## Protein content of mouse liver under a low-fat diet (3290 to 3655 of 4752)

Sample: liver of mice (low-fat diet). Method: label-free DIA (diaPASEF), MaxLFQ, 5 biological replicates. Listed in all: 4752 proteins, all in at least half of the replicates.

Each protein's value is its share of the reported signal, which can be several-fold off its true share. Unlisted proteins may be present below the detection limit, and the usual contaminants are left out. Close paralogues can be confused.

rank	symbol	accession	name	share (ppm)
3290	Inpp5a	Q7TNC9	Inositol polyphosphate-5-phosphatase A	17
3291	Renbp	A0A8Z1S8W2	N-acylglucosamine 2-epimerase	17
3292	Arhgap35	Q91YM2	Rho GTPase-activating protein 35	17
3293	Hspa13	Q8BM72	Heat shock 70 kDa protein 13	17
3294	Vps39	Q8R5L3	Vam6/Vps39-like protein	17
3295	Sod3	O09164	Extracellular superoxide dismutase [Cu-Zn]	17
3296	Ybx3	Q9JKB3	Y-box-binding protein 3	17
3297	Gfra1	P97785	GDNF family receptor alpha-1	17
3298	Csnk2b	P67871	Casein kinase II subunit beta	17
3299	Sdc1	P18828	Syndecan-1	17
3300	Hmgb3	O54879	High mobility group protein B3	17
3301	Naa25	Q8BWZ3	N-alpha-acetyltransferase 25, NatB auxiliary subunit	17
3302	Naa30	Q8CES0	N-alpha-acetyltransferase 30	17
3303	Golim4	D3YVW2	Golgi integral membrane protein 4	17
3304	Ergic2	Q9CR89	Endoplasmic reticulum-Golgi intermediate compartment protein 2	17
3305	Poglut1	Q8BYB9	Protein O-glucosyltransferase 1	17
3306	Cask	O70589	Peripheral plasma membrane protein CASK	17
3307	Irgq	Q8VIM9	Immunity-related GTPase family Q protein	17
3308	Bckdk	O55028	Branched-chain alpha-ketoacid dehydrogenase kinase	17
3309	Fam50a	Q9WV03	Protein FAM50A	17
3310	Plekha6	Q7TQG1	Pleckstrin homology domain-containing family A member 6	17
3311	Me2	Q99KE1	NAD-dependent malic enzyme, mitochondrial	17
3312	Abhd5	Q9DBL9	1-acylglycerol-3-phosphate O-acyltransferase ABHD5	17
3313	Arhgap18	Q8K0Q5	Rho GTPase-activating protein 18	17
3314	Hspa12a	Q8K0U4	Heat shock 70 kDa protein 12A	17
3315	Zfand6	Q9DCH6	AN1-type zinc finger protein 6	17
3316	Yipf3	Q3UDR8	Protein YIPF3	17
3317	Emc7	Q9EP72	Endoplasmic reticulum membrane protein complex subunit 7	17
3318	Ifi204	P0DOV2	Interferon-activable protein 204	17
3319	Kpna2	P52293	Importin subunit alpha-1	17
3320	Gopc	Q8BH60	Golgi-associated PDZ and coiled-coil motif-containing protein	17
3321	Clcn4	Q61418	H(+)/Cl(-) exchange transporter 4	17
3322	Coq10a	E9Q3H6	Coenzyme Q-binding protein COQ10 homolog B, mitochondrial	17
3323	Uck1	P52623	Uridine-cytidine kinase 1	17
3324	Dennd6a	Q8BH65	Protein DENND6A	17
3325	Mrpl47	Q8K2Y7	Large ribosomal subunit protein uL29m	17
3326	Aoc1l3	F6XIJ1		17
3327	Lamtor1	Q9CQ22	Ragulator complex protein LAMTOR1	17
3328	Chac2	Q9CQG1	Putative glutathione-specific gamma-glutamylcyclotransferase 2	17
3329	Ltn1	Q6A009	E3 ubiquitin-protein ligase listerin	17
3330	Ttyh2	Q3TH73	Protein tweety homolog 2	17
3331	Fip1l1	Q9D824	Pre-mRNA 3'-end-processing factor FIP1	17
3332	Cdo1	P60334	Cysteine dioxygenase type 1	17
3333	Bst2	Q8R2Q8	Bone marrow stromal antigen 2	17
3334	Grcc10	O35127	Protein C10	17
3335	Slc1a2	P43006	Excitatory amino acid transporter 2	17
3336	Ogfod2	Q9CQ04	2-oxoglutarate and iron-dependent oxygenase domain-containing protein 2	17
3337	Polr2d	Q9D7M8	DNA-directed RNA polymerase II subunit RPB4	17
3338	Osbpl11	Q8CI95	Oxysterol-binding protein-related protein 11	17
3339	Erc1	Q99MI1	ELKS/Rab6-interacting/CAST family member 1	17
3340	Ldlrap1	Q8C142	Low density lipoprotein receptor adapter protein 1	17
3341	Ccar2	Q8VDP4	Cell cycle and apoptosis regulator protein 2	17
3342	Gcc2	Q8CHG3	GRIP and coiled-coil domain-containing protein 2	17
3343	Brk1	Q91VR8	Protein BRICK1	17
3344	Sik3	Q6P4S6	Serine/threonine-protein kinase SIK3	17
3345	Rcc2	Q8BK67	Protein RCC2	17
3346	Cog2	Q921L5	Conserved oligomeric Golgi complex subunit 2	17
3347	Rbpms2	Q8VC52	RNA-binding protein with multiple splicing 2	17
3348	Rps4l	A0AB53DI90		17
3349	Ctu2	Q3U308	Cytoplasmic tRNA 2-thiolation protein 2	17
3350	Arfgap1	Q9EPJ9	ADP-ribosylation factor GTPase-activating protein 1	17
3351	Msi2	Q920Q6	RNA-binding protein Musashi homolog 2	17
3352	Fhit	O89106	Bis(5'-adenosyl)-triphosphatase	17
3353	Slc25a16	Q8C0K5	Solute carrier family 25 member 16	17
3354	Rragc	Q99K70	Ras-related GTP-binding protein C	17
3355	Dus3l	A0A0R4IZY9	tRNA-dihydrouridine(47) synthase [NAD(P)(+)]	17
3356	Aamp	J3QN89	Angio-associated migratory cell protein	17
3357	Casp7	P97864	Caspase-7	17
3358	Adgrl2	Q8JZZ7	Adhesion G protein-coupled receptor L2	17
3359	Vps51	Q3UVL4	Vacuolar protein sorting-associated protein 51 homolog	17
3360	Rdh13	Q8CEE7	Retinol dehydrogenase 13	17
3361	Hexb	P20060	Beta-hexosaminidase subunit beta	17
3362	Stx8	O88983	Syntaxin-8	16
3363	Mapkapk2	P49138	MAP kinase-activated protein kinase 2	16
3364	Strn4	P58404	Striatin-4	16
3365	Mrps18a	Q99N85	Large ribosomal subunit protein mL66	16
3366	Rbbp7	Q60973	Histone-binding protein RBBP7	16
3367	Snrpa	Q62189	U1 small nuclear ribonucleoprotein A	16
3368	Rnf14	Q9JI90	E3 ubiquitin-protein ligase RNF14	16
3369	Nxf1	Q99JX7	Nuclear RNA export factor 1	16
3370	Cldn1	O88551	Claudin-1	16
3371	Thumpd3	P97770	tRNA (guanine(6)-N(2))-methyltransferase THUMP3	16
3372	Vps13d	B1ART1	Vacuolar protein sorting 13D	16
3373	Lifr	P42703	Leukemia inhibitory factor receptor	16
3374	Prkd3	Q8K1Y2	Serine/threonine-protein kinase D3	16
3375	Cert1	Q9EQG9	Ceramide transfer protein	16
3376	Sart3	Q9JLI8	Spliceosome associated factor 3, U4/U6 recycling protein	16
3377	Hook1	Q8BIL5	Protein Hook homolog 1	16
3378	Smpdl3a	P70158	Cyclic GMP-AMP phosphodiesterase SMPDL3A	16
3379	Eng	Q63961	Endoglin	16
3380	Myef2	Q8C854	Myelin expression factor 2	16
3381	Mtres1	Q9CQF4	Mitochondrial transcription rescue factor 1	16
3382	Calu	F6QWX7		16
3383	Pnkd	Q69ZP3	Probable thioesterase PNKD	16
3384	Mtus1	A0A0R4J1L9	Mitochondrial tumor suppressor 1	16
3385	Insr	P15208	Insulin receptor	16
3386	Nup54	Q8BTS4	Nuclear pore complex protein Nup54	16
3387	Rab35	Q6PHN9	Ras-related protein Rab-35	16
3388	Ascc2	Q91WR3	Activating signal cointegrator 1 complex subunit 2	16
3389	Nop2	E9QN31	Nucleolar protein 1	16
3390	Nudcd2	Q9CQ48	NudC domain-containing protein 2	16
3391	Gpcpd1	Q8C0L9	Glycerophosphocholine phosphodiesterase GPCPD1	16
3392	Zpr1	F8WHU9	ZPR1 zinc finger	16
3393	Bhmt2	Q91WS4	S-methylmethionine--homocysteine S-methyltransferase BHMT2	16
3394	Rbm7	Q9CQT2	RNA-binding protein 7	16
3395	Coa7	Q921H9	Cytochrome c oxidase assembly factor 7	16
3396	Atg2a	Q6P4T0	Autophagy-related protein 2 homolog A	16
3397	Fto	Q8BGW1	Alpha-ketoglutarate-dependent dioxygenase FTO	16
3398	Mprip	P97434	Myosin phosphatase Rho-interacting protein	16
3399	Cog5	Q8C0L8	Conserved oligomeric Golgi complex subunit 5	16
3400	Slc25a24	Q8BMD8	Mitochondrial adenyl nucleotide antiporter SLC25A24	16
3401	Pfdn4	E9Q6U4	Prefoldin subunit 4	16
3402	Semg1	F6SIN3		16
3403	Arrb1	Q8BWG8	Beta-arrestin-1	16
3404	Qki	Q9QYS9	KH domain-containing RNA-binding protein QKI	16
3405	Gvin1	Q80SU7	Interferon-induced very large GTPase 1	16
3406	Vps45	P97390	Vacuolar protein sorting-associated protein 45	16
3407	Gltpd2	Q8K0R6	Glycolipid transfer protein domain-containing protein 2	16
3408	Amdhd2	Q8JZV7	N-acetylglucosamine-6-phosphate deacetylase	16
3409	Abca1	P41233	Phospholipid-transporting ATPase ABCA1	16
3410	Cdk2	P97377	Cyclin-dependent kinase 2	16
3411	Dido1	Q8C9B9	Death-inducer obliterator 1	16
3412	Dnase2	P56542	Deoxyribonuclease-2-alpha	16
3413	Nherf2	Q9JHL1	Na(+)/H(+) exchange regulatory cofactor NHE-RF2	16
3414	Son	Q9QX47	Protein SON	16
3415	Szrd1	Q6NXN1	SUZ RNA-binding domain-containing	16
3416	Hectd1	F8WIE5	E3 ubiquitin-protein ligase	16
3417	Mrpl32	Q9DCI9	Large ribosomal subunit protein bL32m	16
3418	Hgs	Q99LI8	Hepatocyte growth factor-regulated tyrosine kinase substrate	16
3419	Slc25a32	Q8BMG8	Solute carrier family 25 member 32	16
3420	Rpp30	O88796	Ribonuclease P protein subunit p30	16
3421	Luzp1	Q8R4U7	Leucine zipper protein 1	16
3422	Nup98	Q6PFD9	Nuclear pore complex protein Nup98-Nup96	16
3423	Necap1	Q9CR95	Adaptin ear-binding coat-associated protein 1	16
3424	Mrpl2	Q9D773	Large ribosomal subunit protein uL2m	16
3425	Stk38	Q91VJ4	Serine/threonine-protein kinase 38	16
3426	Lnpep	Q8C129	Leucyl-cystinyl aminopeptidase	16
3427	Atp2b4	E9Q828	Calcium-transporting ATPase	16
3428	Cdh5	P55284	Cadherin-5	16
3429	Gys1	A0A1B0GT92	Glycogen [starch] synthase	16
3430	Rasip1	Q3U0S6	Ras-interacting protein 1	16
3431	Met	P16056	Hepatocyte growth factor receptor	16
3432	Ints9	Q8K114	Integrator complex subunit 9	16
3433	Raph1	F2Z3U3	Ras association (RalGDS/AF-6) and pleckstrin homology domains 1	16
3434	Fermt3	Q8K1B8	Fermitin family homolog 3	16
3435	Lpin1	A0A5F8MQ53	phosphatidate phosphatase	16
3436	Glg1	Q61543	Golgi apparatus protein 1	16
3437	Cnot11	Q9CWN7	CCR4-NOT transcription complex subunit 11	16
3438	C4bpa	P08607	C4b-binding protein	16
3439	Nlrx1	Q3TL44	NLR family member X1	16
3440	Tbc1d17	Q8BYH7	TBC1 domain family member 17	16
3441	Vcpip1	Q8CDG3	Deubiquitinating protein VCPIP1	16
3442	Poglut3	G5E897	Protein O-glucosyltransferase 3	16
3443	Itsn1	Q9Z0R4	Intersectin-1	16
3444	Timm8b	P62077	Mitochondrial import inner membrane translocase subunit Tim8 B	16
3445	F9	P16294	Coagulation factor IX	16
3446	Fkbp15	Q6P9Q6	FK506-binding protein 15	16
3447	Gls	D3Z7P3	Glutaminase kidney isoform, mitochondrial	16
3448	Ktn1	A0A087WNW3	Kinectin 1	15
3449	Sco1	Q5SUC9	Protein SCO1 homolog, mitochondrial	15
3450	Prxl2b	Q9DB60	Prostamide/prostaglandin F synthase	15
3451	Tsr1	Q5SWD9	Pre-rRNA-processing protein TSR1 homolog	15
3452	Angel2	Q8K1C0	Protein angel homolog 2	15
3453	Pusl1	A2ADA5	tRNA pseudouridine synthase-like 1	15
3454	Fabp2	P55050	Fatty acid-binding protein, intestinal	15
3455	Sqle	P52019	Squalene monooxygenase	15
3456	Galns	Q571E4	N-acetylgalactosamine-6-sulfatase	15
3457	Ndufaf7	Q9CWG8	Protein arginine methyltransferase NDUFAF7, mitochondrial	15
3458	Ctrb1	Q9CR35	Chymotrypsinogen B	15
3459	Llgl2	Q3TJ91	LLGL scribble cell polarity complex component 2	15
3460	Rap2a	Q80ZJ1	Ras-related protein Rap-2a	15
3461	Pigk	Q9CXY9	GPI-anchor transamidase	15
3462	Zc3h18	Q0P678	Zinc finger CCCH domain-containing protein 18	15
3463	Mapk3	Q63844	Mitogen-activated protein kinase 3	15
3464	Bccip	Q9CWI3	BRCA2 and CDKN1A-interacting protein	15
3465	Hip1r	Q9JKY5	Huntingtin-interacting protein 1-related protein	15
3466	Emc10	Q3TAS6	ER membrane protein complex subunit 10	15
3467	Itgb2	P11835	Integrin beta-2	15
3468	Ndufaf4	Q9D1H6	NADH dehydrogenase [ubiquinone] 1 alpha subcomplex assembly factor 4	15
3469	Znf326	O88291	DBIRD complex subunit ZNF326	15
3470	Cnot9	Q9JKY0	CCR4-NOT transcription complex subunit 9	15
3471	Ighg3	A0A075B5P5	Immunoglobulin heavy constant gamma 3	15
3472	Abcd1	P48410	ATP-binding cassette sub-family D member 1	15
3473	Mtmr2	Q9Z2D1	Phosphatidylinositol-3,5-bisphosphate 3-phosphatase MTMR2	15
3474	Vps53	Q8CCB4	Vacuolar protein sorting-associated protein 53 homolog	15
3475	Fubp3	A2AJ72	Far upstream element (FUSE) binding protein 3	15
3476	Hars2	Q99KK9	Histidine--tRNA ligase, mitochondrial	15
3477	Zw10	O54692	Centromere/kinetochore protein zw10 homolog	15
3478	Arih1	Q9Z1K5	E3 ubiquitin-protein ligase ARIH1	15
3479	Fbxo38	Q8BMI0	F-box only protein 38	15
3480	Mgam	A0A571BF69	Sucrase-isomaltase, intestinal	15
3481	Rhog	P84096	Rho-related GTP-binding protein RhoG	15
3482	Prkaa1	Q5EG47	5'-AMP-activated protein kinase catalytic subunit alpha-1	15
3483	Trim26	Q99PN3	Tripartite motif-containing protein 26	15
3484	Stx18	Q8VDS8	Syntaxin-18	15
3485	Pea15	Q62048	Astrocytic phosphoprotein PEA-15	15
3486	Bet1l	O35153	BET1-like protein	15
3487	Scyl3	Q9DBQ7	Protein-associating with the carboxyl-terminal domain of ezrin	15
3488	Tat	Q8QZR1	Tyrosine aminotransferase	15
3489	Mettl13	Q91YR5	eEF1A lysine and N-terminal methyltransferase	15
3490	Abcb6	Q9DC29	ATP-binding cassette sub-family B member 6	15
3491	Nfix	P70257	Nuclear factor 1 X-type	15
3492	Selenos	Q9BCZ4	Selenoprotein S	15
3493	Ppp6r1	Q7TSI3	Serine/threonine-protein phosphatase 6 regulatory subunit 1	15
3494	Lig3	P97386	DNA ligase 3	15
3495	Abcc9	P70170	ATP-binding cassette sub-family C member 9	15
3496	Snw1	Q9CSN1	SNW domain-containing protein 1	15
3497	Igfals	P70389	Insulin-like growth factor-binding protein complex acid labile subunit	15
3498	Micu2	Q8CD10	Calcium uptake protein 2, mitochondrial	15
3499	Gak	Q99KY4	Cyclin-G-associated kinase	15
3500	Tacc2	E9Q8T1	Transforming, acidic coiled-coil containing protein 2	15
3501	Nfkb2	Q9WTK5	Nuclear factor NF-kappa-B p100 subunit	15
3502	Als2	Q920R0	Alsin	15
3503	Zcchc8	Q9CYA6	Zinc finger CCHC domain-containing protein 8	15
3504	Apol9b	A0ACM8Q271		15
3505	Mbnl1	A0A0A6YVV8	Muscleblind like splicing regulator 1	15
3506	Itprid2	Q922B9	Protein ITPRID2	15
3507	Cyrib	Q921M7	CYFIP-related Rac1 interactor B	15
3508	Tapt1	Q4VBD2	Transmembrane anterior posterior transformation protein 1	15
3509	Ppat	Q8CIH9	Amidophosphoribosyltransferase	15
3510	Trmu	Q9DAT5	Mitochondrial tRNA-specific 2-thiouridylase 1	15
3511	Ablim3	Q69ZX8	Actin-binding LIM protein 3	15
3512	Snx7	F8WI30	Sorting nexin 7	15
3513	Eepd1	Q3TGW2	Endonuclease/exonuclease/phosphatase family domain-containing protein 1	15
3514	Ascc1	Q9D8Z1	Activating signal cointegrator 1 complex subunit 1	15
3515	Kif21a	Q9QXL2	Kinesin-like protein KIF21A	15
3516	Cmpk2	Q3U5Q7	UMP-CMP kinase 2, mitochondrial	15
3517	Ppp4r2	Q0VGB7	Serine/threonine-protein phosphatase 4 regulatory subunit 2	15
3518	Heatr6	Q6P1G0	HEAT repeat-containing protein 6	15
3519	Brox	Q8K2Q7	BRO1 domain-containing protein BROX	15
3520	Ints1	Q6P4S8	Integrator complex subunit 1	15
3521	Supv3l1	Q80YD1	ATP-dependent RNA helicase SUPV3L1, mitochondrial	15
3522	Crnkl1	P63154	Crooked neck-like protein 1	15
3523	Ppme1	Q8BVQ5	Protein phosphatase methylesterase 1	15
3524	Tmx2	Q9D710	Thioredoxin-related transmembrane protein 2	15
3525	Ppp3ca	P63328	Protein phosphatase 3 catalytic subunit alpha	15
3526	Saraf	Q8R3Q0	Store-operated calcium entry-associated regulatory factor	15
3527	Ubac2	Q8R1K1	Ubiquitin-associated domain-containing protein 2	15
3528	Fars2	Q99M01	Phenylalanine--tRNA ligase, mitochondrial	15
3529	Tprkb	Q8QZZ7	EKC/KEOPS complex subunit Tprkb	15
3530	Epm2aip1	Q8VEH5	EPM2A-interacting protein 1	15
3531	Ccny	Q8BGU5	Cyclin-Y	15
3532	Mrps36	F7B8T7		15
3533	Wdr82	Q8BFQ4	WD repeat-containing protein 82	15
3534	Sltm	Q8CH25	SAFB-like transcription modulator	15
3535	Baiap2	Q8BKX1	BAR/IMD domain-containing adapter protein 2	15
3536	Vps8	Q0P5W1	Vacuolar protein sorting-associated protein 8 homolog	15
3537	Abhd4	A0A0G2JDM2	Abhydrolase domain containing 4	15
3538	Seh1l	Q8R2U0	Nucleoporin SEH1	15
3539	Kng2	F6V3W4		14
3540	Ankhd1	E9PUR0	Ankyrin repeat and KH domain containing 1	14
3541	Alas1	Q8VC19	5-aminolevulinate synthase, non-specific, mitochondrial	14
3542	Vps28	Q9D1C8	Vacuolar protein sorting-associated protein 28 homolog	14
3543	Aqr	A2AQA7	RNA helicase aquarius	14
3544	Ttc1	Q91Z38	Tetratricopeptide repeat protein 1	14
3545	Dffa	O54786	DNA fragmentation factor subunit alpha	14
3546	Fam91a1	Q3UVG3	Protein FAM91A1	14
3547	Cbx1	P83917	Chromobox protein homolog 1	14
3548	Dhodh	O35435	Dihydroorotate dehydrogenase (quinone), mitochondrial	14
3549	Apof	Q91V80	Apolipoprotein F	14
3550	Cyp2b10	F6Q0W3		14
3551	Slco1a6	Q99J94	Solute carrier organic anion transporter family member 1A6	14
3552	Trmt1l	A2RSY6	tRNA (guanine(27)-N(2))-dimethyltransferase	14
3553	Dhrs3	O88876	Short-chain dehydrogenase/reductase 3	14
3554	Bco2	Q99NF1	Carotenoid-cleaving dioxygenase, mitochondrial	14
3555	Xab2	Q9DCD2	Pre-mRNA-splicing factor SYF1	14
3556	Pds5a	Q6A026	Sister chromatid cohesion protein PDS5 homolog A	14
3557	Fndc3a	Q8BX90	Fibronectin type-III domain-containing protein 3A	14
3558	Cars2	Q8BYM8	Probable cysteine--tRNA ligase, mitochondrial	14
3559	Ampd2	Q9DBT5	AMP deaminase 2	14
3560	Cog4	Q8R1U1	Conserved oligomeric Golgi complex subunit 4	14
3561	Fabp7	E9Q0H6	Fatty acid binding protein 7, brain	14
3562	Rab3ip	A0A1W2P7K6	RAB3A interacting protein	14
3563	Gsk3b	Q9WV60	Glycogen synthase kinase-3 beta	14
3564	Ighv6-6	A0A075B5T3	Immunoglobulin heavy variable 6-6	14
3565	Tcerg1	Q8CGF7	Transcription elongation regulator 1	14
3566	Tradd	Q3U0V2	Tumor necrosis factor receptor type 1-associated DEATH domain protein	14
3567	Vamp7	P70280	Vesicle-associated membrane protein 7	14
3568	Rabl6	Q5U3K5	Rab-like protein 6	14
3569	Ppih	Q9D868	Peptidyl-prolyl cis-trans isomerase H	14
3570	Chmp6	B1AZ42	Charged multivesicular body protein 6	14
3571	Exosc9	Q9JHI7	Exosome complex component RRP45	14
3572	Cdk18	Q04899	Cyclin-dependent kinase 18	14
3573	Nrbp1	Q99J45	Nuclear receptor-binding protein	14
3574	Pnn	O35691	Pinin	14
3575	Ppp1r10	Q80W00	Serine/threonine-protein phosphatase 1 regulatory subunit 10	14
3576	Bag4	Q8CI61	BAG family molecular chaperone regulator 4	14
3577	Ints6	Q6PCM2	Integrator complex subunit 6	14
3578	Smarce1	O54941	SWI/SNF-related matrix-associated actin-dependent regulator of chromatin subfamily E member 1	14
3579	Pspc1	Q8R326	Paraspeckle component 1	14
3580	Msmo1	Q9CRA4	Methylsterol monooxygenase 1	14
3581	Itsn2	Q9Z0R6	Intersectin-2	14
3582	Ngef	Q8CHT1	Ephexin-1	14
3583	Tapbpl	Q8VD31	Tapasin-related protein	14
3584	Mvb12a	Q78HU3	Multivesicular body subunit 12A	14
3585	Ppp4r1	Q8K2V1	Serine/threonine-protein phosphatase 4 regulatory subunit 1	14
3586	Ergic3	Q9CQE7	Endoplasmic reticulum-Golgi intermediate compartment protein 3	14
3587	Nemf	Q8CCP0	Ribosome quality control complex subunit NEMF	14
3588	Slc6a13	P31649	Sodium- and chloride-dependent GABA transporter 2	14
3589	Exosc3	Q7TQK4	Exosome complex component RRP40	14
3590	Fastkd2	Q922E6	FAST kinase domain-containing protein 2, mitochondrial	14
3591	Coa3	Q9D2R6	Cytochrome c oxidase assembly factor 3 homolog, mitochondrial	14
3592	Hdac6	Q9Z2V5	Protein deacetylase HDAC6	14
3593	Ccdc93	Q7TQK5	Coiled-coil domain-containing protein 93	14
3594	Hexim1	Q8R409	Protein HEXIM1	14
3595	Sart1	Q9Z315	U4/U6.U5 tri-snRNP-associated protein 1	14
3596	Hk3	Q3TRM8	Hexokinase-3	14
3597	Lamc1	P02468	Laminin subunit gamma-1	14
3598	Fdft1	P53798	Squalene synthase	14
3599	Vasp	P70460	Vasodilator-stimulated phosphoprotein	14
3600	Apol9a	F6T6C3		14
3601	Snx12	O70493	Sorting nexin-12	14
3602	Cnpy3	Q9DAU1	Protein canopy homolog 3	14
3603	Phykpl	Q8R1K4	5-phosphohydroxy-L-lysine phospho-lyase	14
3604	Sh3gl1	Q62419	Endophilin-A2	14
3605	Ddx50	Q99MJ9	ATP-dependent RNA helicase DDX50	14
3606	Gpat4	Q8K2C8	Glycerol-3-phosphate acyltransferase 4	14
3607	Fam25a	Q8CF02	Protein FAM25A	14
3608	Mettl27	A0A0J9YUG5	Methyltransferase like 27	14
3609	RO60	O08848	RNA-binding protein Ro60	14
3610	Ghdc	Q99J23	GH3 domain-containing protein	14
3611	Lztfl1	Q9JHQ5	Leucine zipper transcription factor-like protein 1	14
3612	Ankrd28	Q505D1	Serine/threonine-protein phosphatase 6 regulatory ankyrin repeat subunit A	14
3613	Lyrm4	Q8K215	LYR motif-containing protein 4	14
3614	Tmem43	Q9DBS1	Transmembrane protein 43	14
3615	Trim14	Q8BVW3	Tripartite motif-containing protein 14	14
3616	Svil	E9Q3Z5	Supervillin	14
3617	Stk38l	Q7TSE6	Serine/threonine-protein kinase 38-like	14
3618	Pank3	Q8R2W9	Pantothenate kinase 3	14
3619	Commd3	Q63829	COMM domain-containing protein 3	14
3620	Ptcd2	Q8R3K3	Pentatricopeptide repeat-containing protein 2, mitochondrial	14
3621	Tdrd7	Q8K1H1	Tudor domain-containing protein 7	14
3622	Cstf1	Q99LC2	Cleavage stimulation factor subunit 1	14
3623	Trappc11	B2RXC1	Trafficking protein particle complex subunit 11	14
3624	Acad12	D3Z7X0	Acyl-Coenzyme A dehydrogenase family, member 12	14
3625	Akap9	Q70FJ1	A-kinase anchor protein 9	14
3626	Zng1	Q8VEH6	Zinc-regulated GTPase metalloprotein activator 1	14
3627	Gcc1	Q9D4H2	GRIP and coiled-coil domain-containing protein 1	14
3628	Cfdp1	O88271	Craniofacial development protein 1	14
3629	Itch	Q8C863	E3 ubiquitin-protein ligase Itchy	13
3630	Luc7l2	Q7TNC4	Putative RNA-binding protein Luc7-like 2	13
3631	Mrpl30	Q9D7N6	Large ribosomal subunit protein uL30m	13
3632	Pygm	Q9WUB3	Glycogen phosphorylase, muscle form	13
3633	Abcb1b	P06795	ATP-dependent translocase ABCB1	13
3634	Tra2a	Q6PFR5	Transformer-2 protein homolog alpha	13
3635	Spag7	Q7TNE3	Sperm-associated antigen 7	13
3636	Nars2	Q8BGV0	Asparaginyl-tRNA synthetase	13
3637	Ubap2	Q91VX2	Ubiquitin-associated protein 2	13
3638	Supt16h	Q920B9	FACT complex subunit SPT16	13
3639	Dnajc21	E9Q8D0	DnaJ homolog subfamily C member 21	13
3640	Hpcal1	P62748	Hippocalcin-like protein 1	13
3641	Pakap	O54931	PALM2-AKAP2 fusion protein	13
3642	Myo9b	A0A1D5RLW4	Myosin IXb	13
3643	Sult5a1	F6UQ86		13
3644	Hspa14	Q99M31	Heat shock 70 kDa protein 14	13
3645	Lrrc8d	Q8BGR2	Volume-regulated anion channel subunit LRRC8D	13
3646	Dctn4	Q8CBY8	Dynactin subunit 4	13
3647	Serhl	Q9EPB5	Serine hydrolase-like protein	13
3648	Cfhr4	E9PUM5	Complement factor H-related 4	13
3649	Inpp5b	Q8K337	Type II inositol 1,4,5-trisphosphate 5-phosphatase	13
3650	Rheb	Q921J2	GTP-binding protein Rheb	13
3651	Tubb3	Q9ERD7	Tubulin beta-3 chain	13
3652	Rprd2	Q6NXI6	Regulation of nuclear pre-mRNA domain-containing protein 2	13
3653	Nup214	Q80U93	Nuclear pore complex protein Nup214	13
3654	Fdx2	Q9CPW2	Ferredoxin-2, mitochondrial	13
3655	Nelfb	Q8C4Y3	Negative elongation factor B	13